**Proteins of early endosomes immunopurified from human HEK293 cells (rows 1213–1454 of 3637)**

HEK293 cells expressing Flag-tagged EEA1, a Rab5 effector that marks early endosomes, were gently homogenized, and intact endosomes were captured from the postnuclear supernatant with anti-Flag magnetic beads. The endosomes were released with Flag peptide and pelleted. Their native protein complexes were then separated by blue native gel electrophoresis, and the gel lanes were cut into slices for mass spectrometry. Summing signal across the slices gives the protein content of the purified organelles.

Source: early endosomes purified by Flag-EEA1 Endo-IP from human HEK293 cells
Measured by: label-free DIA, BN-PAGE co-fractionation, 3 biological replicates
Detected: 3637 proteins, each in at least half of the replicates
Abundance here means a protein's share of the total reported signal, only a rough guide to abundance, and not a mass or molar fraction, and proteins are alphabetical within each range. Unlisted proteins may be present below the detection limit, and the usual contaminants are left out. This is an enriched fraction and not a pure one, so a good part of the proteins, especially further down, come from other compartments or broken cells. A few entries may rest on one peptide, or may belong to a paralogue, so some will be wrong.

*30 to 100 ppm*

| symbol | protein | annotated in |
| --- | --- | --- |
| ABCA5 | Cholesterol transporter ABCA5 | Golgi and lysosome |
| ACOT13 | Acyl-coenzyme A thioesterase 13 | cytoplasm and cytosol |
| ADCY3 | Adenylate cyclase type 3 | cell membrane and cytoplasm |
| ADCY9 | Adenylate cyclase type 9 | cell membrane |
| ADIPOR1 | Adiponectin receptor protein 1 | cell membrane |
| AFDN | Afadin | cell junction and adherens junction |
| ANKRD26 | Ankyrin repeat domain containing 26 |  |
| ANKRD46 | Ankyrin repeat domain-containing protein 46 | membrane |
| ANXA11 | Annexin A11 | cytoplasm and melanosome |
| AP1G2 | AP-1 complex subunit gamma-like 2 | Golgi and cytoplasmic vesicle membrane |
| AP1S3 | AP-1 complex subunit sigma-3 | Golgi and cytoplasmic vesicle membrane |
| APEH | Acylamino-acid-releasing enzyme | cytoplasm |
| ARG1 | Arginase-1 | cytoplasm and cytoplasmic granule |
| ARG2 | Arginase-2, mitochondrial | mitochondrion |
| ARHGAP39 | Rho GTPase-activating protein 39 | nucleus |
| ARL6IP5 | PRA1 family protein 3 | endoplasmic reticulum and cell membrane |
| ARMC5 | Armadillo repeat-containing protein 5 | nucleus and chromosome |
| ARPC4 | Actin-related protein 2/3 complex subunit 4 | cytoplasm and cytoskeleton |
| ATP1A3 | Sodium/potassium-transporting ATPase subunit alpha-3 | cell membrane |
| ATP5MG | ATP synthase F(0) complex subunit g, mitochondrial | mitochondrion |
| ATP5PB | ATP synthase peripheral stalk subunit b, mitochondrial | mitochondrion |
| BECN1 | Beclin-1 | cytoplasm and Golgi |
| BET1L | BET1-like protein | Golgi |
| C4BPA | C4b-binding protein alpha chain | secreted |
| CACNA1A | Voltage-dependent P/Q-type calcium channel subunit alpha |  |
| CANT1 | Soluble calcium-activated nucleotidase 1 | endoplasmic reticulum and Golgi |
| CAV2 | Caveolin-2 | nucleus and cytoplasm |
| CCT2 | T-complex protein 1 subunit beta | cytoplasm |
| CCT6A | T-complex protein 1 subunit zeta | cytoplasm |
| CCT7 | T-complex protein 1 subunit eta | cytoplasm |
| CD9 | CD9 antigen | cell membrane and membrane |
| CELSR1 | Cadherin EGF LAG seven-pass G-type receptor 1 | cell membrane |
| CHMP4B | Charged multivesicular body protein 4b | cytoplasm and cytosol |
| CILP2 | Cartilage intermediate layer protein 2 | secreted and extracellular space |
| CKB | Creatine kinase B-type | cytoplasm and cytosol |
| CLSTN1 | Calsyntenin-1 | postsynaptic cell membrane and endoplasmic reticulum |
| CLTA | Clathrin light chain A | cytoplasmic vesicle membrane and membrane |
| CLTB | Clathrin light chain B | cytoplasmic vesicle membrane and membrane |
| CNIH4 | Protein cornichon homolog 4 | membrane and endoplasmic reticulum |
| CNNM4/CNNM3 | Metal transporter CNNM4 | cell membrane |
| CNP | 2',3'-cyclic-nucleotide 3'-phosphodiesterase | membrane and melanosome |
| COX5B | Cytochrome c oxidase subunit 5B, mitochondrial | mitochondrion |
| COX7A2 | Cytochrome c oxidase subunit 7A2, mitochondrial | mitochondrion |
| CREG1 | Protein CREG1 | secreted |
| CROCC | Rootletin | cytoplasm and cytoskeleton |
| CSMD1 | CUB and sushi domain-containing protein 1 | membrane |
| CTNNA1 | Catenin alpha-1 | cytoplasm and cytoskeleton |
| CTNS | Cystinosin | lysosome and melanosome membrane |
| CYB5B | Cytochrome b5 type B | mitochondrion |
| CYCS | Cytochrome c | mitochondrion |
| CYFIP2 | Cytoplasmic FMR1-interacting protein 2 | cytoplasm and nucleus |
| DENND6A | Protein DENND6A | recycling endosome and cytoplasm |
| DES | Desmin | cytoplasm and myofibril |
| DIP2B | Disco-interacting protein 2 homolog B | cell projection and dendrite |
| DNMBP | Dynamin-binding protein | cytoplasm and Golgi |
| ECH1 | Delta(3,5)-Delta(2,4)-dienoyl-CoA isomerase, mitochondrial | mitochondrion and peroxisome |
| ECI1 | Enoyl-CoA delta isomerase 1, mitochondrial | mitochondrion |
| EEF1G | Elongation factor 1-gamma |  |
| EFNB2 | Ephrin-B2 | cell membrane and cell junction |
| EHD4 | EH domain-containing protein 4 | early endosome membrane and recycling endosome membrane |
| EIF3G | Eukaryotic translation initiation factor 3 subunit G | cytoplasm and nucleus |
| EIF3K | Eukaryotic translation initiation factor 3 subunit K | nucleus and cytoplasm |
| ELAPOR2 | Endosome/lysosome-associated apoptosis and autophagy regulator family member 2 | cell membrane |
| EPB41L5 | Band 4.1-like protein 5 | cytoplasm and cell junction |
| EPHX1 | Epoxide hydrolase 1 | microsome membrane and endoplasmic reticulum |
| EPN2 | Epsin-2 | cytoplasm and cytoplasmic vesicle |
| ESYT2 | Extended synaptotagmin-2 | cell membrane and endoplasmic reticulum |
| EVPL | Envoplakin | cell junction and desmosome |
| FABP5 | Fatty acid-binding protein 5 | cytoplasm and nucleus |
| FAM174A | Membrane protein FAM174A | membrane |
| FAM174B | Membrane protein FAM174B | cell membrane and Golgi |
| FBXL2 | F-box/LRR-repeat protein 2 | membrane |
| FBXL20 | F-box/LRR-repeat protein 20 | cytoplasm |
| FGFR2 | Fibroblast growth factor receptor 2 | cell membrane and Golgi |
| FKBP10 | Peptidyl-prolyl cis-trans isomerase FKBP10 | endoplasmic reticulum |
| FKBP1A | Peptidyl-prolyl cis-trans isomerase FKBP1A | cytoplasm and cytosol |
| FLNA | Filamin-A | cytoplasm and cell cortex |
| FLOT2 | Flotillin-2 | cell membrane and membrane |
| FMN2 | Formin-2 | cytoplasm and cytoskeleton |
| FURIN | Furin | Golgi and cell membrane |
| FYCO1 | FYVE and coiled-coil domain-containing protein 1 | cytoplasmic vesicle and autophagosome |
| FZD2 | Frizzled-2 | membrane and cell membrane |
| GABARAPL2 | Gamma-aminobutyric acid receptor-associated protein-like 2 | cytoplasmic vesicle and autophagosome |
| GALNS | N-acetylgalactosamine-6-sulfatase | lysosome |
| GALNT1 | Polypeptide N-acetylgalactosaminyltransferase 1 | Golgi and secreted |
| GALNT2 | Polypeptide N-acetylgalactosaminyltransferase 2 | Golgi and secreted |
| GAPVD1 | GTPase-activating protein and VPS9 domain-containing protein 1 | membrane and endosome |
| GK5 | Glycerol kinase 5 | cytoplasm |
| GNPTG | N-acetylglucosamine-1-phosphotransferase subunit gamma | secreted and Golgi |
| GPR137B | Integral membrane protein GPR137B | lysosome |
| GPR155 | Lysosomal cholesterol signaling protein | lysosome |
| GPRC5C | G-protein coupled receptor family C group 5 member C | cell membrane and cytoplasmic vesicle membrane |
| GRB2 | Growth factor receptor-bound protein 2 | nucleus and cytoplasm |
| HADHA | Trifunctional enzyme subunit alpha, mitochondrial | mitochondrion |
| HAS1 | Hyaluronan synthase 1 | membrane |
| HEG1 | Protein HEG homolog 1 | cell membrane and cell junction |
| HK3 | Hexokinase-3 |  |
| HLA-DMB | HLA class II histocompatibility antigen, DM beta chain | late endosome membrane and lysosome |
| HLA-F | HLA class I histocompatibility antigen, alpha chain F | cell membrane and early endosome membrane |
| HM13 | Signal peptide peptidase | endoplasmic reticulum and membrane |
| HNRNPA2B1 | Heterogeneous nuclear ribonucleoproteins A2/B1 | nucleus and nucleoplasm |
| HNRNPK | Heterogeneous nuclear ribonucleoprotein K | cytoplasm and nucleus |
| HNRNPU | Heterogeneous nuclear ribonucleoprotein U | nucleus and chromosome |
| HS2ST1 | Heparan sulfate 2-O-sulfotransferase 1 | Golgi |
| HSD17B12 | Very-long-chain 3-oxoacyl-CoA reductase | endoplasmic reticulum |
| HSD17B4 | Peroxisomal multifunctional enzyme type 2 | peroxisome |
| HTT | Huntingtin | cytoplasm and nucleus |
| IDS | Iduronate 2-sulfatase | lysosome |
| IL10RB | Interleukin-10 receptor subunit beta | membrane |
| IL18R1 | Interleukin-18 receptor 1 | membrane |
| IL27RA | Interleukin-27 receptor subunit alpha | membrane |
| ITPRIPL1 | ITPRIP like 1 |  |
| JAG1 | Protein jagged-1 | membrane and cell membrane |
| KIDINS220 | Kinase D-interacting substrate of 220 kDa | membrane and late endosome |
| KMT2C | Histone-lysine N-methyltransferase 2C | nucleus |
| KREMEN1 | Kremen protein 1 | cell membrane |
| KRT19 | Keratin, type I cytoskeletal 19 |  |
| LAMP3 | Lysosome-associated membrane glycoprotein 3 | cell surface and lysosome |
| LGALS7 | Galectin-7 | cytoplasm and nucleus |
| LINGO2 | Leucine-rich repeat and immunoglobulin-like domain-containing nogo receptor-interacting protein 2 | membrane |
| LMAN1 | Protein ERGIC-53 | endoplasmic reticulum and Golgi |
| LMO7 | LIM domain only protein 7 |  |
| LOXL2 | Lysyl oxidase homolog 2 | secreted and extracellular space |
| LPAR1 | Lysophosphatidic acid receptor 1 | cell surface and cell membrane |
| LRFN4 | Leucine-rich repeat and fibronectin type-III domain-containing protein 4 | membrane |
| LRRC8E | Volume-regulated anion channel subunit LRRC8E | cell membrane and endoplasmic reticulum |
| LRRN2 | Leucine-rich repeat neuronal protein 2 | membrane |
| MAP3K11 | Mitogen-activated protein kinase kinase kinase 11 | cytoplasm and cytoskeleton |
| MDH1 | Malate dehydrogenase, cytoplasmic | cytoplasm and cytosol |
| MGAT2 | Alpha-1,6-mannosyl-glycoprotein 2-beta-N-acetylglucosaminyltransferase | Golgi |
| MITD1 | MIT domain-containing protein 1 | late endosome membrane and midbody |
| MTHFD2 | Bifunctional methylenetetrahydrofolate dehydrogenase/cyclohydrolase, mitochondrial | mitochondrion |
| MXRA8 | Matrix remodeling-associated protein 8 | cell membrane and cell junction |
| MYRF | Myelin regulatory factor | endoplasmic reticulum and nucleus |
| NACA | Nascent polypeptide-associated complex subunit alpha, muscle-specific form | cytoplasm and nucleus |
| NDNF | Protein NDNF | secreted |
| NHLRC2 | NHL repeat-containing protein 2 | cytoplasm and cytosol |
| NOTCH1 | Neurogenic locus notch homolog protein 1 | cell membrane and late endosome membrane |
| NOTCH3 | Neurogenic locus notch homolog protein 3 | cell membrane and nucleus |
| NUMBL | Numb-like protein | cytoplasm |
| OBSL1 | Obscurin-like protein 1 | cytoplasm and cytoskeleton |
| P4HB | Protein disulfide-isomerase | endoplasmic reticulum and melanosome |
| PBK | Lymphokine-activated killer T-cell-originated protein kinase |  |
| PCMT1 | Protein-L-isoaspartate(D-aspartate) O-methyltransferase | cytoplasm and cytosol |
| PDPN | Podoplanin | membrane and cell projection |
| PGAM5 | Serine/threonine-protein phosphatase PGAM5, mitochondrial | mitochondrion |
| PGAP6 | Post-GPI attachment to proteins factor 6 | cell membrane and lysosome |
| PIP5K1A | Phosphatidylinositol 4-phosphate 5-kinase type-1 alpha | cell membrane and cytoplasm |
| POGLUT3 | Protein O-glucosyltransferase 3 | endoplasmic reticulum |
| PPIF | Peptidyl-prolyl cis-trans isomerase F, mitochondrial | mitochondrion |
| PPIL4 | Peptidyl-prolyl cis-trans isomerase-like 4 | nucleus |
| PPP3CA | Protein phosphatase 3 catalytic subunit alpha | cytoplasm and cell membrane |
| PPP3CC/PPP3CA | Serine/threonine-protein phosphatase 2B catalytic subunit gamma isoform | mitochondrion |
| PRICKLE1 | Prickle-like protein 1 | nucleus and cytoplasm |
| PSMA1 | Proteasome subunit alpha type-1 | cytoplasm and nucleus |
| PSMA7 | Proteasome subunit alpha type-7 | cytoplasm and nucleus |
| PSMG2 | Proteasome assembly chaperone 2 | nucleus |
| PTP4A1 | Protein tyrosine phosphatase type IVA 1 | cell membrane and early endosome |
| PTPN23 | Tyrosine-protein phosphatase non-receptor type 23 | nucleus and cytoplasm |
| PTPRA | Receptor-type tyrosine-protein phosphatase alpha | cell membrane and cell junction |
| PTPRG | Receptor-type tyrosine-protein phosphatase gamma | membrane |
| QSOX2 | Sulfhydryl oxidase 2 | membrane and secreted |
| RAB18 | Ras-related protein Rab-18 | endoplasmic reticulum and Golgi |
| RAB27A | Ras-related protein Rab-27A | membrane and melanosome |
| RABEP1 | Rab GTPase-binding effector protein 1 | cytoplasm and early endosome |
| RIC8B | Chaperone Ric-8B | cytoplasm and cell cortex |
| RIMS1 | Regulating synaptic membrane exocytosis protein 1 | cell membrane and synapse |
| ROR2 | Tyrosine-protein kinase transmembrane receptor ROR2 | cell membrane |
| RPA2 | Replication protein A 32 kDa subunit | nucleus and pml body |
| RPL12 | Large ribosomal subunit protein uL11 | cytoplasm |
| RPL27A | Large ribosomal subunit protein uL15 | cytoplasm |
| RPL9 | Large ribosomal subunit protein uL6 | cytoplasm |
| RPS10 | Small ribosomal subunit protein eS10 | cytoplasm and nucleus |
| RPS6KC1 | Ribosomal protein S6 kinase delta-1 | cytoplasm and membrane |
| SACM1L | Phosphatidylinositol-3-phosphatase SAC1 | endoplasmic reticulum and Golgi |
| SCARF2 | Scavenger receptor class F member 2 | membrane |
| SDHB | Succinate dehydrogenase [ubiquinone] iron-sulfur subunit, mitochondrial | mitochondrion |
| SEMA4B | Semaphorin-4B | membrane |
| SEMA4D | Semaphorin-4D | cell membrane |
| SEMA6A | Semaphorin-6A | cell membrane |
| SFPQ | Splicing factor, proline- and glutamine-rich | nucleus and cytoplasm |
| SLC16A7 | Monocarboxylate transporter 2 | cell membrane and basolateral cell membrane |
| SLC22A17 | Solute carrier family 22 member 17 | cell membrane and vacuole |
| SLC23A2 | Solute carrier family 23 member 2 | cell membrane |
| SLC25A1 | Tricarboxylate transport protein, mitochondrial | mitochondrion |
| SLC25A11 | Mitochondrial 2-oxoglutarate/malate carrier protein | mitochondrion |
| SLC25A13 | Electrogenic aspartate/glutamate antiporter SLC25A13, mitochondrial | mitochondrion |
| SLC25A24 | Mitochondrial adenyl nucleotide antiporter SLC25A24 | mitochondrion |
| SLC31A1 | High affinity copper uptake protein 1 | cell membrane and early endosome membrane |
| SLC46A3 | Lysosomal proton-coupled steroid conjugate and bile acid symporter SLC46A3 | lysosome |
| SLC4A4 | Electrogenic sodium bicarbonate cotransporter 1 | basolateral cell membrane and cell membrane |
| SLC6A6 | Sodium- and chloride-dependent taurine transporter | cell membrane |
| SLC6A8 | Sodium- and chloride-dependent creatine transporter 1 | cell membrane and apical cell membrane |
| SMIM1 | Small integral membrane protein 1 | cell membrane |
| SNAP47 | Synaptosomal-associated protein 47 | endomembrane system and cytoplasm |
| SNRPB/SNRPN | Small nuclear ribonucleoprotein-associated proteins B and B' | cytoplasm and cytosol |
| SNX12 | Sorting nexin-12 | membrane |
| SNX17 | Sorting nexin-17 | cytoplasm and early endosome |
| SNX32 | Sorting nexin-32 |  |
| SOD2 | Superoxide dismutase [Mn], mitochondrial | mitochondrion |
| SPEG | Striated muscle preferentially expressed protein kinase | nucleus |
| SSR1 | Translocon-associated protein subunit alpha | endoplasmic reticulum |
| ST13 | Hsc70-interacting protein | cytoplasm |
| STAMBP | STAM-binding protein | nucleus and membrane |
| STEAP1 | STEAP1 protein | endosome membrane and cell membrane |
| STIP1 | Stress-induced-phosphoprotein 1 | cytoplasm and nucleus |
| STK16 | Serine/threonine-protein kinase 16 | cytoplasm and perinuclear region |
| STOML2 | Stomatin-like protein 2, mitochondrial | cell membrane and mitochondrion |
| STS | Steryl-sulfatase | cytoplasmic vesicle and secretory vesicle |
| STT3A | Dolichyl-diphosphooligosaccharide--protein glycosyltransferase subunit STT3A | endoplasmic reticulum |
| STXBP3 | Syntaxin-binding protein 3 | cytoplasm and cytosol |
| SUCLG1 | Succinate--CoA ligase [ADP/GDP-forming] subunit alpha, mitochondrial | mitochondrion |
| TBC1D2B | TBC1 domain family member 2B | early endosome |
| TGFBR1 | TGF-beta receptor type-1 | cell membrane and cell junction |
| THADA | tRNA (32-2'-O)-methyltransferase regulator THADA |  |
| TM9SF3 | Transmembrane 9 superfamily member 3 | membrane |
| TMCC1 | Transmembrane and coiled-coil domains protein 1 | endoplasmic reticulum |
| TMED4 | Transmembrane emp24 domain-containing protein 4 | endoplasmic reticulum |
| TMED5 | Transmembrane emp24 domain-containing protein 5 | endoplasmic reticulum and Golgi |
| TMEM106C | Transmembrane protein 106C | endoplasmic reticulum and membrane |
| TMEM168 | Transmembrane protein 168 | nucleus |
| TMEM44 | Transmembrane protein 44 | membrane |
| TOM1L2 | TOM1-like protein 2 |  |
| TPD52 | Tumor protein D52 |  |
| TPI1 | Triosephosphate isomerase | cytoplasm |
| TPM3/TPM2/TPM1 | Tropomyosin alpha-3 chain | cytoplasm and cytoskeleton |
| TSPO | Translocator protein | mitochondrion |
| TUBB4B/TUBB2A/TUBB1 | Tubulin beta-4B chain | cytoplasm and cytoskeleton |
| TXNRD1 | Thioredoxin reductase 1, cytoplasmic | cytoplasm and nucleus |
| TYK2 | Non-receptor tyrosine-protein kinase TYK2 |  |
| TYRO3 | Tyrosine-protein kinase receptor TYRO3 | cell membrane |
| UGCG | Ceramide glucosyltransferase | Golgi |
| UNC5B | Netrin receptor UNC5B | cell membrane and membrane raft |
| VDAC3 | Non-selective voltage-gated ion channel VDAC3 | mitochondrion and membrane |
| VPS4B/VPS4A | Vacuolar protein sorting-associated protein 4B | late endosome membrane |
| WDR20 | WD repeat-containing protein 20 | cytoplasm and nucleus |
| WWP2 | NEDD4-like E3 ubiquitin-protein ligase WWP2 | nucleus |
| YBX1 | Y-box binding protein 1 |  |
| YKT6 | Synaptobrevin homolog YKT6 | cytoplasm and cytosol |
| ZDHHC5 | Palmitoyltransferase ZDHHC5 | cell membrane and synapse |
| ZNF280D | Zinc finger protein 280D | nucleus |
| ZNF43 | Zinc finger protein 43 | nucleus |